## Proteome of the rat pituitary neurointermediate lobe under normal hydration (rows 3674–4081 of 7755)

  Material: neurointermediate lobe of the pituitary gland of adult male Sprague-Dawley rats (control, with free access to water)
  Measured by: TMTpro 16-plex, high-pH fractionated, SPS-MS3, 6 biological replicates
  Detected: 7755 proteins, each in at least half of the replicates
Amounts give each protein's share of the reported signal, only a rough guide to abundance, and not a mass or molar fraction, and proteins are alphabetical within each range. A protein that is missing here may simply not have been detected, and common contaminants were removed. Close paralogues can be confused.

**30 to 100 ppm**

| Gene | Name |
| --- | --- |
| A0A0G2K613 | Uncharacterized protein |
| Aamp | Aamp protein |
| Abcg3l3 | ATP-binding cassette, subfamily G (WHITE), member 3-like 3 |
| Abhd11 | Abhydrolase domain-containing 11 |
| Abhd12 | Lysophosphatidylserine lipase ABHD12 |
| Acox3 | Peroxisomal acyl-coenzyme A oxidase 3 |
| Actl6a | Actin-like 6A |
| Aebp1 | Adipocyte enhancer-binding protein 1 |
| Aifm2 | Apoptosis-inducing factor, mitochondria-associated 2 |
| Akap10 | A-kinase-anchoring protein 10 |
| Akt1s1 | AKT1 substrate 1 |
| Alg11 | GDP-Man:Man(3)GlcNAc(2)-PP-Dol alpha-1,2-mannosyltransferase |
| Amer2 | APC membrane recruitment protein 2 |
| Anp32e | Acidic leucine-rich nuclear phosphoprotein 32 family member E |
| Arfrp1 | ADP-ribosylation factor-related protein 1 |
| Arhgef6 | Rho guanine nucleotide exchange factor 6 |
| Arid1b | AT-rich interaction domain 1B |
| Armcx1 | Armadillo repeat-containing X-linked protein 1 |
| Atm | Serine-protein kinase ATM |
| Atp2a1 | Sarcoplasmic/endoplasmic reticulum calcium ATPase 1 |
| Atp9b | Probable phospholipid-transporting ATPase IIB |
| Baiap2 | BAR/IMD domain-containing adapter protein 2 |
| Bbs1 | Bardet-Biedl syndrome 1 |
| Bcl2l13 | BCL2-like 13 |
| Bcs1l | BCS1-like protein |
| Bnip1 | Vesicle transport protein SEC20 |
| Brd3 | Bromodomain containing 3 (Predicted), isoform CRA_b |
| Brix1 | Brix domain-containing protein 2 |
| Cacnb1 | Calcium channel voltage-dependent subunit beta 1 |
| Camlg | Guided entry of tail-anchored proteins factor CAMLG |
| Car13 | Carbonic anhydrase |
| Carhsp1 | Calcium-regulated heat stable protein 1 |
| Cbr4 | 3-oxoacyl-[acyl-carrier-protein] reductase |
| Ccdc58 | Coiled-coil domain-containing protein 58 |
| Cdk17 | Cyclin-dependent kinase 17 |
| Celf3 | CUGBP, Elav-like family member 3 |
| Cenpc | Centromere protein C |
| Cenpv | Centromere protein V |
| Cep41 | Centrosomal protein of 41 kDa |
| Cfdp1 | Craniofacial development protein 1 |
| Cfhr1 | Complement component factor h-like 1 |
| Chchd2 | Coiled-coil-helix-coiled-coil-helix domain containing 2 |
| Chd2 | DNA helicase |
| Chrd | Chordin |
| Clcn7 | H(+)/Cl(-) exchange transporter 7 |
| Clec14a | C-type lectin domain family 14, member a |
| Clmn | Calmin |
| Cnbp | CCHC-type zinc finger nucleic acid binding protein |
| Cntnap1 | Contactin-associated protein 1 |
| Cobl | Protein cordon-bleu |
| Cobll1 | Cordon-bleu WH2 repeat protein-like 1 |
| Commd3 | COMM domain-containing protein 3 |
| Commd4 | COMM domain containing 4 (Predicted), isoform CRA_c |
| Commd6 | COMM domain-containing 6 |
| Commd7 | COMM domain containing 7, isoform CRA_d |
| Coq9 | Ubiquinone biosynthesis protein COQ9, mitochondrial |
| Cox15 | Cox15 protein |
| Cox6c2 | Cytochrome c oxidase subunit 6C-2 |
| Cox7c | Cytochrome c oxidase subunit 7C, mitochondrial |
| Cplx1 | Complexin-1 |
| Cpm | Carboxypeptidase M |
| Cpne2 | Copine 2 |
| Cpped1 | Serine/threonine-protein phosphatase CPPED1 |
| Cpsf2 | Cleavage and polyadenylation specificity factor subunit 2 |
| Cpt1c | Palmitoyl thioesterase CPT1C |
| Cptp | Ceramide-1-phosphate transfer protein |
| Crabp1 | Cellular retinoic acid-binding protein 1 |
| Creld2 | Protein disulfide isomerase Creld2 |
| Crlf3 | Cytokine receptor-like factor 3 |
| Ctbp2 | C-terminal-binding protein 2 |
| Ctif | Cap-binding complex-dependent translation initiation factor |
| Ctsz | Cathepsin Z |
| Cybb | Cytochrome b-245 beta chain |
| Cybc1 | Cytochrome b-245 chaperone 1 |
| Cyp51a1 | Lanosterol 14-alpha demethylase |
| Dcaf7 | DDB1 and CUL4-associated factor 7 |
| Dcaf8 | DDB1- and CUL4-associated factor 8 |
| Dcx | Neuronal migration protein doublecortin |
| Ddx39a | ATP-dependent RNA helicase DDX39A |
| Ddx41 | RNA helicase |
| Decr1 | 2,4-dienoyl-CoA reductase [(3E)-enoyl-CoA-producing], mitochondrial |
| Dera | 2-deoxy-D-ribose 5-phosphate aldolase |
| Dgkz | Diacylglycerol kinase zeta |
| Dhrs1 | Dehydrogenase/reductase (SDR family) member 1 |
| Dhrs4 | Dehydrogenase/reductase SDR family member 4 |
| Dkk3 | Dickkopf WNT-signaling pathway inhibitor 3 |
| Dnah17 | Dynein, axonemal, heavy chain 17 |
| Dscr3 | Down syndrome critical region gene 3 (Predicted), isoform CRA_c |
| Dtd1 | D-aminoacyl-tRNA deacylase |
| Dus3l | tRNA-dihydrouridine(47) synthase [NAD(P)(+)]-like |
| Ece1 | Endothelin-converting enzyme 1 |
| Eif6 | Eukaryotic translation initiation factor 6 |
| Elp5 | Elongator complex protein 5 |
| Emc3 | ER membrane protein complex subunit 3 |
| Enpp3 | Ectonucleotide pyrophosphatase/phosphodiesterase family member 3 |
| Entpd5 | Ectonucleoside triphosphate diphosphohydrolase 5 |
| Eny2 | Transcription and mRNA export factor ENY2 |
| Epb41l5 | Band 4.1-like protein 5 |
| Ephb2 | Receptor protein-tyrosine kinase |
| Ercc4 | ERCC4 domain-containing protein |
| Ergic1 | Endoplasmic reticulum-golgi intermediate compartment 1 |
| Ergic3 | ERGIC and golgi 3 |
| Extl2 | Exostoses (Multiple)-like 2, isoform CRA_a |
| F12 | Coagulation factor XII |
| Fah | Fumarylacetoacetase |
| Fam70a | Transmembrane protein 255A |
| Farp2 | FERM, ARH/RhoGEF and pleckstrin domain protein 2 |
| Fbln5 | Fibulin-5 |
| Fbxo10 | F-box only protein 10 (Predicted), isoform CRA_a |
| Fbxo38 | F-box protein 38 |
| Fbxo6 | F-box only protein 6 |
| Fgd4 | FYVE, RhoGEF and PH domain-containing protein 4 |
| Fgf1a | Fibroblast growth factor 12, isoform CRA_a |
| Fgfr1 | Fibroblast growth factor receptor |
| Fgfr1op2 | FGFR1 oncogene partner 2 homolog |
| Fras1 | Fraser extracellular matrix complex subunit 1 |
| Frem2 | FRAS1-related extracellular matrix 2 |
| Gab2 | GRB2-associated-binding protein 2 |
| Gar1 | H/ACA ribonucleoprotein complex subunit |
| Gas7 | Growth arrest-specific protein 7 |
| Gbp6 | Guanylate-binding protein family member 6 |
| Gcfc1 | PAX3 and PAX7-binding protein 1 |
| Gdap2 | Ganglioside-induced differentiation-associated-protein 2 |
| Gdf11 | Growth/differentiation factor 11 |
| Gfer | FAD-linked sulfhydryl oxidase ALR |
| Ggct | Gamma-glutamylcyclotransferase |
| Ggps1 | Geranylgeranyl pyrophosphate synthase |
| Gigyf1 | GRB10-interacting GYF protein 1 |
| Gipc1 | PDZ domain-containing protein GIPC1 |
| Gng12 | Guanine nucleotide-binding protein subunit gamma |
| Gng2 | Guanine nucleotide-binding protein subunit gamma |
| Gng5 | Guanine nucleotide-binding protein G(I)/G(S)/G(O) subunit gamma-5 |
| Golga1 | Golgi autoantigen, golgin subfamily a, 1 (Predicted) |
| Gpcpd1 | Glycerophosphocholine phosphodiesterase GPCPD1 |
| Gpr107 | Protein GPR107 |
| Gpx8 | Glutathione peroxidase |
| Gspt2 | G1 to S phase transition 2 |
| Gtf2f2 | General transcription factor IIF subunit 2 |
| Gtf3c4 | General transcription factor IIIC subunit 4 |
| Gyg1 | Glycogenin-1 |
| H1-1 | Histone H1.1 |
| Hax1 | HCLS1-associated protein X-1 |
| Hbe1 | Epsilon 1 globin |
| Hdac11 | Hdac11 protein |
| Hdhd3 | Haloacid dehalogenase-like hydrolase domain-containing protein 3 |
| Herc1 | HECT and RLD domain-containing E3 ubiquitin protein ligase family member 1 |
| Herc2 | HECT-type E3 ubiquitin transferase |
| Hexdc | Beta-N-acetylhexosaminidase |
| Hpcal4 | Hippocalcin-like protein 4 |
| Hpf1 | Histone PARylation factor 1 |
| Hspb8 | Heat shock protein beta-8 |
| Ift22 | Intraflagellar transport protein 22 homolog |
| Igfbp5 | Insulin-like growth factor-binding protein 5 |
| Ighm | Immunoglobulin heavy constant mu |
| Ikbkg | NF-kappa-B essential modulator |
| Impdh1 | Inosine-5'-monophosphate dehydrogenase 1 |
| Ints4 | Integrator complex subunit 4 |
| Ip6k1 | Inositol hexakisphosphate kinase 1 |
| Isca2 | Iron-sulfur cluster assembly 2 |
| Ist1 | IST1 homolog |
| Isy1 | Pre-mRNA-splicing factor ISY1 homolog |
| Itgb8 | Integrin beta |
| Jakmip1 | Janus kinase and microtubule-interacting protein 1 |
| Jakmip2 | Janus kinase and microtubule-interacting protein 2 |
| Jmy | Junction mediating and regulatory protein, p53 cofactor |
| Kalrn | Non-specific serine/threonine protein kinase |
| Kif1b | Kinesin-like protein KIF1B |
| Lamtor2 | Late endosomal/lysosomal adaptor, MAPK and MTOR activator 2 |
| Lamtor5 | Late endosomal/lysosomal adaptor and MAPK and MTOR activator 5 |
| Lars2 | Leucyl-tRNA synthetase |
| Lclat1 | Lysocardiolipin acyltransferase 1 |
| Ldah | Lipid droplet-associated hydrolase |
| LOC100360412 | DnaJ heat shock protein family (Hsp40) member C1 |
| LOC100362623 | Metallothionein |
| LOC100910130 | Protein FAM50A-like |
| LOC100912235 | Non-specific serine/threonine protein kinase |
| LOC100912416 | TRPM8 channel-associated factor 2 |
| LOC102551660 | EMAP-like 3 |
| LOC362795 | Ig gamma-2C chain C region |
| LOC681355 | Similar to potassium channel tetramerisation domain-containing 12b |
| LOC682105 | Receptor expression-enhancing protein |
| LOC683897 | RCG58555, isoform CRA_a |
| LOC685067 | Similar to guanylate-binding protein family, member 6 |
| LOC685322 | LOC685322 protein |
| LOC687295 | Mitochondrial import inner membrane translocase subunit TIM50 |
| LOC687780 | 40S ribosomal protein S30 |
| LOC687861 | Corrinoid adenosyltransferase |
| Lphn2 | Adhesion G protein-coupled receptor L2 |
| Lpin1 | Phosphatidate phosphatase |
| Lrrfip2 | Leucine-rich repeat flightless-interacting protein 2 |
| Lsm2 | LSM2 homolog, U6 small nuclear RNA and mRNA degradation-associated |
| Lyar | Cell growth-regulating nucleolar protein |
| Lypla1 | Acyl-protein thioesterase 1 |
| Maco1 | Macoilin |
| Magi2 | Membrane-associated guanylate kinase, WW and PDZ domain-containing protein 2 |
| Map1 | T-kininogen 1 |
| Map1lc3a | Microtubule-associated protein 1 light chain 3 alpha |
| Mcat | Malonyl-CoA-acyl carrier protein transacylase |
| Mcc | MCC regulator of WNT-signaling pathway |
| Mcfd2 | Multiple coagulation factor deficiency 2 |
| Mctp1 | Multiple C2 and transmembrane domain-containing protein 1 |
| Mettl16 | U6 small nuclear RNA (adenine-(43)-N(6))-methyltransferase |
| Mgat2 | Alpha-1,6-mannosyl-glycoprotein 2-beta-N-acetylglucosaminyltransferase |
| Mgll | Monoglyceride lipase |
| Mical1 | [F-actin]-monooxygenase MICAL1 |
| Micu3 | Calcium uptake protein 3, mitochondrial |
| Mkln1 | Muskelin |
| Mob4 | MOB-like protein phocein |
| Mocs3 | Adenylyltransferase and sulfurtransferase MOCS3 |
| Mpp3 | MAGUK p55 subfamily member 3 |
| Mrpl3 | 39S ribosomal protein L3, mitochondrial |
| Mrpl39 | Mitochondrial ribosomal protein L39 |
| Mrpl48 | Mitochondrial ribosomal protein L48 |
| Mrpl50 | 39S ribosomal protein L50, mitochondrial |
| Mrpl53 | 39S ribosomal protein L53, mitochondrial |
| Mrpl55 | Mitochondrial ribosomal protein L55 |
| Mrps25 | Small ribosomal subunit protein mS25 |
| Mrps36 | Mitochondrial ribosomal protein S36 |
| Mrrf | Ribosome-recycling factor, mitochondrial |
| Mt3 | Metallothionein-3 |
| Mul1 | RING-type E3 ubiquitin transferase |
| Myo5c | Myosin VC |
| Nat1 | Arylamine N-acetyltransferase |
| Nckipsd | NCK-interacting protein with SH3 domain |
| Ndufa11 | NADH dehydrogenase [ubiquinone] 1 alpha subcomplex subunit 11 |
| Ndufb7 | Complex I-B18 |
| Nedd4l | HECT-type E3 ubiquitin transferase |
| Nemf | NFACT-R_1 domain-containing protein |
| Nkiras2 | NFKB inhibitor interacting Ras-like protein 2 (Predicted), isoform CRA_a |
| Nmd3 | 60S ribosomal export protein NMD3 |
| Nop16 | Nucleolar protein 16 |
| Nptx2 | Neuronal pentraxin-2 |
| Nr3c1 | Glucocorticoid receptor |
| Ntpcr | Nucleoside-triphosphatase, cancer-related |
| Nubpl | Nucleotide-binding protein-like |
| Nudt2 | Bis(5'-nucleosyl)-tetraphosphatase [asymmetrical] |
| Nup37 | Nucleoporin 37 |
| Osbpl2 | Oxysterol-binding protein |
| Otud4 | Ubiquitinyl hydrolase 1 |
| Oxa1l | OXA1L, mitochondrial inner membrane protein |
| Oxsm | 3-oxoacyl-[acyl-carrier-protein] synthase, mitochondrial |
| Padi2 | Protein-arginine deiminase type-2 |
| Pcdh17 | Protocadherin 17 |
| Pcnp | PEST proteolytic signal-containing nuclear protein |
| Pctp | Phosphatidylcholine transfer protein |
| Pcyox1l | Pcyox1l protein |
| Pcyt1a | Choline-phosphate cytidylyltransferase A |
| Pdcl3 | Phosducin-like protein 3 |
| Pde6d | Retinal rod rhodopsin-sensitive cGMP 3',5'-cyclic phosphodiesterase subunit delta |
| Pdlim1 | PDZ and LIM domain protein 1 |
| Pdlim4 | PDZ and LIM domain protein 4 |
| Pf4 | Platelet factor 4 |
| Pfdn2 | Prefoldin subunit 2 |
| Pgrmc1 | Membrane-associated progesterone receptor component 1 |
| Phactr4 | Phosphatase and actin regulator 4 |
| Phkg2 | Phosphorylase b kinase gamma catalytic chain, liver/testis isoform |
| Phyh | Phytanoyl-CoA dioxygenase, peroxisomal |
| Phyhd1 | Phytanoyl-CoA dioxygenase domain-containing protein 1 |
| Pi16 | Peptidase inhibitor 16 |
| Pigo | GPI ethanolamine phosphate transferase 3 |
| Pip4p2 | Type 2 phosphatidylinositol 4,5-bisphosphate 4-phosphatase |
| Pip5k1c | Phosphatidylinositol 4-phosphate 5-kinase type-1 gamma |
| Plch1 | Phosphoinositide phospholipase C |
| Pnpo | Pyridoxine-5'-phosphate oxidase |
| Poglut3 | Protein O-glucosyltransferase 3 |
| Pold1 | DNA polymerase |
| Polr3a | DNA-directed RNA polymerase subunit |
| Pomgnt1 | Protein O-linked-mannose beta-1,2-N-acetylglucosaminyltransferase 1 |
| Ppil1 | Peptidyl-prolyl cis-trans isomerase |
| Ppm1k | Protein phosphatase Mn(2+)-dependent 1K |
| Ppt1 | Palmitoyl-protein thioesterase 1 |
| Prcc | Papillary renal cell carcinoma (Translocation-associated) (Predicted) |
| Prkcd | Protein kinase C delta type |
| Prps2 | Ribose-phosphate pyrophosphokinase 2 |
| Psmb10 | Proteasome subunit beta type-10 |
| Psmb8 | Proteasome subunit beta |
| Psmb9 | Proteasome subunit beta |
| Ptp4a2 | Protein tyrosine phosphatase type IVA 2 |
| Ptpdc1 | Protein tyrosine phosphatase domain-containing 1 |
| Ptprk | Protein-tyrosine-phosphatase |
| Pvrl1 | Nectin cell adhesion molecule 1 |
| Pxdn | Peroxidase |
| Qsox1 | Sulfhydryl oxidase 1 |
| Rab22a | RAB22A, member RAS oncogene family |
| Rab28 | Ras-related protein Rab-28 |
| Rab4a | Ras-related protein Rab-4A |
| Rasgrf1 | Ras-specific guanine nucleotide-releasing factor 1 |
| Rbm8a | RNA-binding protein 8A |
| Rcn3 | Reticulocalbin-3 |
| Reln | Reelin |
| Rftn2 | Raftlin family member 2 |
| RGD1307100 | Similar to RIKEN cDNA D630029K19 |
| RGD1311345 | Queuosine salvage protein |
| RGD1564788 | DNA helicase |
| RGD1564887 | Armadillo-like helical domain-containing 3 |
| RGD1566052 | Elongator complex protein 4 |
| Rhof | Ras homolog family member F, filopodia associated |
| Rims1 | Regulating synaptic membrane exocytosis protein 1 |
| Riox2 | Ribosomal oxygenase 2 |
| Rnf11l1 | Ring finger protein 11-like 1 |
| Robo1 | Roundabout homolog 1 |
| Rpl26 | Large ribosomal subunit protein uL24 |
| Rpp30 | Ribonuclease P/MRP subunit p30 |
| Rps6ka1 | Ribosomal protein S6 kinase |
| Rras2 | RAS-related 2 |
| Rsph1 | Radial spoke head component 1 |
| Rtn4ip1 | Reticulon 4-interacting protein 1 |
| Rwdd1 | RWD domain-containing protein 1 |
| Samd4b | Sterile alpha motif domain-containing 4B |
| Sars2 | Seryl-tRNA synthetase |
| Sash1 | SAM and SH3 domain-containing 1 |
| Scarb2 | Lysosome membrane protein 2 |
| Scrn2 | Secernin-2 |
| Sdf2l1 | Stromal cell-derived factor 2-like 1 |
| Sec14l1 | SEC14-like lipid-binding 1 |
| Sec24a | SEC24 homolog A, COPII coat complex component |
| Sephs1 | Selenide, water dikinase |
| Serinc1 | Serine incorporator 1 |
| Serpinb1a | Leukocyte elastase inhibitor A |
| Sh3pxd2a | SH3 and PX domains 2A |
| Siae | Sialate O-acetylesterase |
| Sirt5 | NAD-dependent protein deacylase sirtuin-5, mitochondrial |
| Six3 | SIX homeobox 3 |
| Slc16a1 | Monocarboxylate transporter 1 |
| Slc25a10 | Mitochondrial dicarboxylate carrier |
| Slc33a1 | Acetyl-coenzyme A transporter 1 |
| Slc35b1 | Solute carrier family 35 member B1 |
| Slc38a10 | Solute carrier family 38 member 10 |
| Slc43a2 | L-type amino acid transporter 4 |
| Slc4a3 | Anion exchange protein 3 |
| Snca | Alpha-synuclein |
| Snrpa1 | Small nuclear ribonucleoprotein polypeptide A' |
| Snx19 | Sorting nexin 19 |
| Specc1 | Sperm antigen with calponin homology and coiled-coil domains 1 |
| Sra1 | Steroid receptor RNA activator 1 |
| Src | Proto-oncogene tyrosine-protein kinase Src |
| Srp9 | Signal recognition particle 9 kDa protein |
| Srpk1 | SFRS protein kinase 1 |
| Srsf11 | Similar to splicing factor p54, isoform CRA_b |
| Srsf7 | RCG61762, isoform CRA_a |
| Ssr4 | Translocon-associated protein subunit delta |
| Stag1 | Stromal antigen 1 |
| Stat2 | Signal transducer and activator of transcription |
| Steap4 | Ab1-219 |
| Stk38 | Serine/threonine kinase 38 |
| Stmn3 | Stathmin |
| Suco | SUN domain-containing ossification factor |
| Sugp1 | SURP and G-patch domain-containing protein 1 |
| Sult1a1 | Sulfotransferase 1A1 |
| Surf4 | Surfeit locus protein 1 |
| Svop | Synaptic vesicle 2-related protein |
| Swi5 | DNA repair protein SWI5 homolog |
| Synj2bp | Synaptojanin-2-binding protein |
| Synpo | Synaptopodin |
| Synpr | Synaptoporin |
| Tap1 | Tap1 protein |
| Tapbp | TAP binding protein |
| Tbc1d17 | TBC1 domain family, member 17 |
| Tbl1xr1 | TBL1X receptor 1 |
| Tcn2 | Transcobalamin 2, isoform CRA_a |
| Terf2ip | Telomeric repeat-binding factor 2-interacting protein 1 |
| Tle4 | RCG48308, isoform CRA_c |
| Tmem11 | Transmembrane protein 11, mitochondrial |
| Tmem33 | Transmembrane protein 33 |
| Tmem67 | Meckelin |
| Tmem87a | Transmembrane protein 87A |
| Tmtc3 | Dolichyl-phosphate-mannose--protein mannosyltransferase |
| Tmx1 | Thioredoxin domain containing 1 |
| Trappc13 | Trafficking protein particle complex subunit 13 |
| Trim33 | Tripartite motif-containing 33 |
| Trim66 | Tripartite motif-containing 66 |
| Trip4 | Activating signal cointegrator 1 |
| Trmt10c | tRNA methyltransferase 10 homolog C |
| Trmt1l | tRNA (guanine(27)-N(2))-dimethyltransferase |
| Tsfm | Elongation factor Ts, mitochondrial |
| Ttc3 | E3 ubiquitin-protein ligase TTC3 |
| Tubgcp4 | Gamma-tubulin complex component |
| Txn2 | Thioredoxin, mitochondrial |
| Txndc12 | Thioredoxin domain-containing protein 12 |
| Ube2h | Ubiquitin-conjugating enzyme E2H |
| Ube2z | Ubiquitin-conjugating enzyme E2 Z |
| Uhrf1bp1l | UHRF1-binding protein 1-like |
| Uros | Hydroxymethylbilane hydrolyase [cyclizing] |
| Usp11 | Ubiquitin carboxyl-terminal hydrolase 11 |
| Usp34 | Ubiquitinyl hydrolase 1 |
| Vasn | Vasorin |
| Vwa1 | von Willebrand factor A domain-containing protein 1 |
| Wars2 | Tryptophanyl-tRNA synthetase |
| Wasf2 | Wiskott-Aldrich syndrome protein family member |
| Wasl | Actin nucleation-promoting factor WASL |
| Wbp2 | WW domain binding protein 2, isoform CRA_b |
| Wdr41 | Wdr41 protein |
| Wdr5 | WD repeat-containing protein 5 |
| Wdr81 | WD repeat-containing protein 81 |
| Wipf2 | WAS/WASL-interacting protein family, member 2 |
| Wrnip1 | ATPase WRNIP1 |
| Wtap | Female-lethal(2)D homolog |
| Xpo4 | Exportin 4 |
| Xpot | Exportin-T |
| Yap1 | Transcriptional coactivator YAP1 |
| Ythdc2 | RNA helicase |
| Yy1 | Transcription factor YY1 |
| Zadh2 | Zinc-binding alcohol dehydrogenase, domain-containing 2 |
| Zc3h4 | Zinc finger CCCH-type-containing 4 |
| Zdhhc2 | Palmitoyltransferase ZDHHC2 |
| Zhx2 | Zinc fingers and homeoboxes protein 2 |
| Zmym3 | Zinc finger MYM-type-containing 3 |
| Zranb2 | Zinc finger Ran-binding domain-containing protein 2 |